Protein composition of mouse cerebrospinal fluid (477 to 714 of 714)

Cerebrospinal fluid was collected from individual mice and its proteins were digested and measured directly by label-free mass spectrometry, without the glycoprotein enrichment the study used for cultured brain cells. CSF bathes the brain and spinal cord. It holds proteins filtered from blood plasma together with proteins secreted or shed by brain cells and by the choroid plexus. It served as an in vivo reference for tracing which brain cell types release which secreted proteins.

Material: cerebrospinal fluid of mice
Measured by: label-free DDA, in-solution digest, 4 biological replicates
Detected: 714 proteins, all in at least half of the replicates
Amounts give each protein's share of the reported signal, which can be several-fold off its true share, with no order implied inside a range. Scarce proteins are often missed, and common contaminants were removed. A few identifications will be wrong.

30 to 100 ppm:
Adamts2 – A disintegrin and metalloproteinase with thrombospondin motifs 2 [Q8C9W3]
Adamts4 – A disintegrin and metalloproteinase with thrombospondin motifs 4 [Q8BNJ2]
Adgrb2 – Adhesion G protein-coupled receptor B2 [Q8CGM1]
Aebp1 – Adipocyte enhancer-binding protein 1 [Q640N1]
Afg3l2 – Mitochondrial inner membrane m-AAA protease component AFG3L2 [Q8JZQ2]
Arf1/Arf2/Arf3/… – ADP-ribosylation factor 1 [P84078]
Arhgdia – Rho GDP-dissociation inhibitor 1 [Q99PT1]
Atad3a – ATPase family AAA domain-containing protein 3A [Q925I1]
Atp6v0d1 – V-type proton ATPase subunit d 1 [P51863]
Bpnt2 – Golgi-resident adenosine 3',5'-bisphosphate 3'-phosphatase [Q80V26]
C1qa – Complement C1q subcomponent subunit A [P98086]
Cacna2d3 – Voltage-dependent calcium channel subunit alpha-2/delta-3 [Q9Z1L5]
Calr – Calreticulin [P14211]
Cdh5 – Cadherin-5 [P55284]
Celsr2 – Cadherin EGF LAG seven-pass G-type receptor 2 [Q9R0M0]
Cisd1 – CDGSH iron-sulfur domain-containing protein 1 [Q91WS0]
Clec3b – Tetranectin [P43025]
Cox6a1 – Cytochrome c oxidase subunit 6A1, mitochondrial [P43024]
Ctla2a – Protein CTLA-2-alpha [P12399]
Dner – Delta and Notch-like epidermal growth factor-related receptor [Q8JZM4]
Dpp6 – A-type potassium channel modulatory protein DPP6 [Q9Z218]
Dync1h1 – Cytoplasmic dynein 1 heavy chain 1 [Q9JHU4]
Ecm1 – Extracellular matrix protein 1 [Q61508]
Ganab – Neutral alpha-glucosidase AB [Q8BHN3]
Gdap1 – Ganglioside-induced differentiation-associated protein 1 [O88741]
Glul – Glutamine synthetase [P15105]
Gpi – Glucose-6-phosphate isomerase [P06745]
Gria2 – Glutamate receptor 2 [P23819]
Hnrnpa2b1 – Heterogeneous nuclear ribonucleoproteins A2/B1 [O88569]
Igfbp3 – Insulin-like growth factor-binding protein 3 [P47878]
Igfbp6 – Insulin-like growth factor-binding protein 6 [P47880]
Lrtm2 – Leucine-rich repeat and transmembrane domain-containing protein 2 [Q8BGX3]
Lynx1 – Ly-6/neurotoxin-like protein 1 [P0DP60]
Mif – Macrophage migration inhibitory factor [P34884]
Mmp17 – Matrix metalloproteinase-17 [Q9R0S3]
Mup20 – Major urinary protein 20 [Q5FW60]
Neo1 – Neogenin [P97798]
Nid1 – Nidogen-1 [P10493]
Nid2 – Nidogen-2 [O88322]
Nlgn2/Nlgn1 – Neuroligin-2 [Q69ZK9]
Nme2/Nme1 – Nucleoside diphosphate kinase B [Q01768]
Olfm1 – Noelin [O88998]
Park7 – Parkinson disease protein 7 homolog [Q99LX0]
Pcyox1 – Prenylcysteine oxidase 1 [Q9CQF9]
Pfn1 – Profilin-1 [P62962]
Plxnb2 – Plexin-B2 [B2RXS4]
Pon1 – Serum paraoxonase/arylesterase 1 [P52430]
Prap1 – Proline-rich acidic protein 1 [Q80XD8]
Prdx5 – Peroxiredoxin-5, mitochondrial [P99029]
Prkaca/Prkacb – cAMP-dependent protein kinase catalytic subunit alpha [P05132]
Ptprd – Receptor-type tyrosine-protein phosphatase delta [Q64487]
Rab1a/Rab1b – Ras-related protein Rab-1A [P62821]
Rab5c – Ras-related protein Rab-5C [P35278]
Rnase4 – Ribonuclease 4 [Q9JJH1]
Rnaset2b/Rnaset2a – Ribonuclease T2-B [C0HKG6]
Selenop – Selenoprotein P [P70274]
Serpina10 – Protein Z-dependent protease inhibitor [Q8R121]
Slc12a5 – Solute carrier family 12 member 5 [Q91V14]
Slc25a5 – ADP/ATP translocase 2 [P51881]
Sod2 – Superoxide dismutase [Mn], mitochondrial [P09671]
Sptbn1 – Spectrin beta chain, non-erythrocytic 1 [Q62261]
Tgfbr3 – Transforming growth factor beta receptor type 3 [O88393]
Tnfrsf21 – Tumor necrosis factor receptor superfamily member 21 [Q9EPU5]
Tubb2b – Tubulin beta-2B chain [Q9CWF2]
Uba1 – Ubiquitin-like modifier-activating enzyme 1 [Q02053]
Uchl1 – Ubiquitin carboxyl-terminal hydrolase isozyme L1 [Q9R0P9]
Vcam1 – Vascular cell adhesion protein 1 [P29533]

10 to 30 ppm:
Adam22 – Disintegrin and metalloproteinase domain-containing protein 22 [Q9R1V6]
Adcy9 – Adenylate cyclase type 9 [P51830]
Adgrl1 – Adhesion G protein-coupled receptor L1 [Q80TR1]
Ak1 – Adenylate kinase isoenzyme 1 [Q9R0Y5]
Akr1a1 – Aldo-keto reductase family 1 member A1 [Q9JII6]
Akr1b1 – Aldo-keto reductase family 1 member B1 [P45376]
Alcam – CD166 antigen [Q61490]
Aldh7a1 – Alpha-aminoadipic semialdehyde dehydrogenase [Q9DBF1]
Atox1 – Copper transport protein ATOX1 [O08997]
Atp6v1c1 – V-type proton ATPase subunit C 1 [Q9Z1G3]
Bdh1 – D-beta-hydroxybutyrate dehydrogenase, mitochondrial [Q80XN0]
Bin1 – Myc box-dependent-interacting protein 1 [O08539]
Blmh – Bleomycin hydrolase [Q8R016]
Bmp1 – Bone morphogenetic protein 1 [P98063]
Btd – Biotinidase [Q8CIF4]
C1ra/C1rb – Complement C1r-A subcomponent [Q8CG16]
Ca1 – Carbonic anhydrase 1 [P13634]
Ca2 – Carbonic anhydrase 2 [P00920]
Ca3 – Carbonic anhydrase 3 [P16015]
Cachd1 – VWFA and cache domain-containing protein 1 [Q6PDJ1]
Cat – Catalase [P24270]
Cct6a – T-complex protein 1 subunit zeta [P80317]
Cd44 – CD44 antigen [P15379]
Chi3l1 – Chitinase-3-like protein 1 [Q61362]
Clybl – Citramalyl-CoA lyase, mitochondrial [Q8R4N0]
Cntnap4 – Contactin-associated protein-like 4 [Q99P47]
Cotl1 – Coactosin-like protein [Q9CQI6]
Cryab – Alpha-crystallin B chain [P23927]
Csf1 – Macrophage colony-stimulating factor 1 [P07141]
Ctbs – Di-N-acetylchitobiase [Q8R242]
Ctsc – Dipeptidyl peptidase 1 [P97821]
Cxcl16 – C-X-C motif chemokine 16 [Q8BSU2]
Dlst – Dihydrolipoyllysine-residue succinyltransferase component of 2-oxoglutarate dehydrogenase complex, mitochondrial [Q9D2G2]
Dpp10 – Inactive dipeptidyl peptidase 10 [Q6NXK7]
Dpp7 – Dipeptidyl peptidase 2 [Q9ET22]
Dstn – Destrin [Q9R0P5]
Etfa – Electron transfer flavoprotein subunit alpha, mitochondrial [Q99LC5]
F10 – Coagulation factor X [O88947]
Fabp3 – Fatty acid-binding protein, heart [P11404]
Fabp4 – Fatty acid-binding protein, adipocyte [P04117]
Fbxo2 – F-box only protein 2 [Q80UW2]
Frrs1l – DOMON domain-containing protein FRRS1L [B1AXV0]
Fth1 – Ferritin heavy chain [P09528]
Gal – Galanin peptides [P47212]
Gdi2 – Rab GDP dissociation inhibitor beta [Q61598]
Gfra2 – GDNF family receptor alpha-2 [O08842]
Gmfb – Glia maturation factor beta [Q9CQI3]
Gnb4 – Guanine nucleotide-binding protein subunit beta-4 [P29387]
Gpr37 – Prosaposin receptor GPR37 [Q9QY42]
Gpx6 – Glutathione peroxidase 6 [Q91WR8]
Gria4 – Glutamate receptor 4 [Q9Z2W8]
Grp – Gastrin-releasing peptide [Q8R1I2]
Gstm2 – Glutathione S-transferase Mu 2 [P15626]
H2-Q10/H2-Q8/H2-Q9/… – H-2 class I histocompatibility antigen, Q10 alpha chain [P01898]
Heph – Hephaestin [Q9Z0Z4]
Hgfac – Hepatocyte growth factor activator serine protease [Q9R098]
Hsdl2 – Hydroxysteroid dehydrogenase-like protein 2 [Q2TPA8]
Hspa9 – Stress-70 protein, mitochondrial [P38647]
Htra1 – Serine protease HTRA1 [Q9R118]
Iars2 – Isoleucine--tRNA ligase, mitochondrial [Q8BIJ6]
Igfals – Insulin-like growth factor-binding protein complex acid labile subunit [P70389]
Igfbp7 – Insulin-like growth factor-binding protein 7 [Q61581]
Il6st – Interleukin-6 receptor subunit beta [Q00560]
Lama2 – Laminin subunit alpha-2 [Q60675]
Lamc1 – Laminin subunit gamma-1 [P02468]
Lrrn1 – Leucine-rich repeat neuronal protein 1 [Q61809]
Ltbp4 – Latent-transforming growth factor beta-binding protein 4 [Q8K4G1]
Luzp2 – Leucine zipper protein 2 [Q8BGY3]
Man2a2 – Alpha-mannosidase 2x [Q8BRK9]
Man2b2 – Epididymis-specific alpha-mannosidase [O54782]
Manf – Mesencephalic astrocyte-derived neurotrophic factor [Q9CXI5]
Mgat2 – Alpha-1,6-mannosyl-glycoprotein 2-beta-N-acetylglucosaminyltransferase [Q921V5]
Micos13 – MICOS complex subunit MIC13 [Q8R404]
Mrc2 – C-type mannose receptor 2 [Q64449]
Mydgf – Myeloid-derived growth factor [Q9CPT4]
Nlgn3 – Neuroligin-3 [Q8BYM5]
Nnt – NAD(P) transhydrogenase, mitochondrial [Q61941]
Nrn1 – Neuritin [Q8CFV4]
Ntng1 – Netrin-G1 [Q8R4G0]
P01630 – Ig kappa chain V-II region 7S34.1
Pc – Pyruvate carboxylase, mitochondrial [Q05920]
Pcca – Propionyl-CoA carboxylase alpha chain, mitochondrial [Q91ZA3]
Pcdh8 – Protocadherin-8 [Q7TSK3]
Pdhx – Pyruvate dehydrogenase protein X component, mitochondrial [Q8BKZ9]
Pdia3 – Protein disulfide-isomerase A3 [P27773]
Pea15 – Astrocytic phosphoprotein PEA-15 [Q62048]
Pgam2 – Phosphoglycerate mutase 2 [O70250]
Pglyrp2 – N-acetylmuramoyl-L-alanine amidase [Q8VCS0]
Pgp – Glycerol-3-phosphate phosphatase [Q8CHP8]
Pi16 – Peptidase inhibitor 16 [Q9ET66]
Plbd2 – Putative phospholipase B-like 2 [Q3TCN2]
Plec – Plectin [Q9QXS1]
Plxna1/Plxna4 – Plexin-A1 [P70206]
Pnp – Purine nucleoside phosphorylase [P23492]
Ppp3ca – Protein phosphatase 3 catalytic subunit alpha [P63328]
Ppt1 – Palmitoyl-protein thioesterase 1 [O88531]
Prkar2b – cAMP-dependent protein kinase type II-beta regulatory subunit [P31324]
Psma4 – Proteasome subunit alpha type-4 [Q9R1P0]
Ptprs – Receptor-type tyrosine-protein phosphatase S [B0V2N1]
Rab11a – Ras-related protein Rab-11A [P62492]
Rab3c – Ras-related protein Rab-3C [P62823]
Rab7a – Ras-related protein Rab-7a [P51150]
Rida – 2-iminobutanoate/2-iminopropanoate deaminase [P52760]
Robo1 – Roundabout homolog 1 [O89026]
Romo1 – Reactive oxygen species modulator 1 [P60603]
Rps23 – Small ribosomal subunit protein uS12 [P62267]
Rtn4rl1 – Reticulon-4 receptor-like 1 [Q8K0S5]
Rtn4rl2 – Reticulon-4 receptor-like 2 [Q7M6Z0]
Scrn1 – Secernin-1 [Q9CZC8]
Serpinb6 – Serpin B6 [Q60854]
Serpine2 – Glia-derived nexin [Q07235]
Sez6 – Seizure protein 6 [Q7TSK2]
Sirpa – Tyrosine-protein phosphatase non-receptor type substrate 1 [P97797]
Slc17a6/Slc17a7/Slc17a8 – Vesicular glutamate transporter 2 [Q8BLE7]
Slc25a20 – Mitochondrial carnitine/acylcarnitine carrier protein [Q9Z2Z6]
Slitrk4 – SLIT and NTRK-like protein 4 [Q810B8]
Sorcs1 – VPS10 domain-containing receptor SorCS1 [Q9JLC4]
Spock3 – Testican-3 [Q8BKV0]
Sv2b – Synaptic vesicle glycoprotein 2B [Q8BG39]
Tcp1 – T-complex protein 1 subunit alpha [P11983]
Thbs4/Comp – Thrombospondin-4 [Q9Z1T2]
Tpp1 – Tripeptidyl-peptidase 1 [O89023]
Tppp3 – Tubulin polymerization-promoting protein family member 3 [Q9CRB6]
Tpt1 – Translationally-controlled tumor protein [P63028]
Tuba4a – Tubulin alpha-4A chain [P68368]
Tubb4a – Tubulin beta-4A chain [Q9D6F9]
Wfikkn2 – WAP, Kazal, immunoglobulin, Kunitz and NTR domain-containing protein 2 [Q7TQN3]
Xxylt1 – Xyloside xylosyltransferase 1 [Q3U4G3]
Ywhaq – 14-3-3 protein theta [P68254]

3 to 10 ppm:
Actn4/Actn1 – Alpha-actinin-4 [P57780]
Acyp2 – Acylphosphatase-2 [P56375]
Adh5 – Alcohol dehydrogenase class-3 [P28474]
Ahcy – Adenosylhomocysteinase [P50247]
Anxa1 – Annexin A1 [P10107]
Bsn – Protein bassoon [O88737]
Cfp – Properdin [P11680]
Eef2 – Elongation factor 2 [P58252]
Eif4a1/Eif4a2 – Eukaryotic initiation factor 4A-I [P60843]
Eno3 – Beta-enolase [P21550]
Esd – S-formylglutathione hydrolase [Q9R0P3]
F12 – Coagulation factor XII [Q80YC5]
Fhl1 – Four and a half LIM domains protein 1 [P97447]
Fstl5 – Follistatin-related protein 5 [Q8BFR2]
Gpd1 – Glycerol-3-phosphate dehydrogenase [NAD(+)], cytoplasmic [P13707]
Gpx1 – Glutathione peroxidase 1 [P11352]
Hal – Histidine ammonia-lyase [P35492]
Hint1 – Adenosine 5'-monophosphoramidase HINT1 [P70349]
Hspa12a – Heat shock 70 kDa protein 12A [Q8K0U4]
Mog – Myelin-oligodendrocyte glycoprotein [Q61885]
Myh4/Myh1/Myh8 – Myosin-4 [Q5SX39]
Ndufb10 – NADH dehydrogenase [ubiquinone] 1 beta subcomplex subunit 10 [Q9DCS9]
Nipsnap3b – Protein NipSnap homolog 3B [Q9CQE1]
Nrn1l – Neuritin-like protein [Q8C4W3]
Ntrk2 – BDNF/NT-3 growth factors receptor [P15209]
P18524 – Ig heavy chain V region RF
Pcmt1 – Protein-L-isoaspartate(D-aspartate) O-methyltransferase [P23506]
Pfkm – ATP-dependent 6-phosphofructokinase, muscle type [P47857]
Phpt1 – 14 kDa phosphohistidine phosphatase [Q9DAK9]
Pkp1 – Plakophilin-1 [P97350]
Ptprg – Receptor-type tyrosine-protein phosphatase gamma [Q05909]
Pygm – Glycogen phosphorylase, muscle form [Q9WUB3]
Rhob – Rho-related GTP-binding protein RhoB [P62746]
Samm50 – Sorting and assembly machinery component 50 homolog [Q8BGH2]
Serpina7 – Thyroxine-binding globulin [P61939]
Slc4a1 – Band 3 anion transport protein [P04919]
Tagln2 – Transgelin-2 [Q9WVA4]
Vmo1 – Vitelline membrane outer layer protein 1 homolog [Q5SXG7]

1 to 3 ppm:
Adss1 – Adenylosuccinate synthetase isozyme 1 [P28650]
Glo1 – Lactoylglutathione lyase [Q9CPU0]
Pygb – Glycogen phosphorylase, brain form [Q8CI94]
Taldo1 – Transaldolase [Q93092]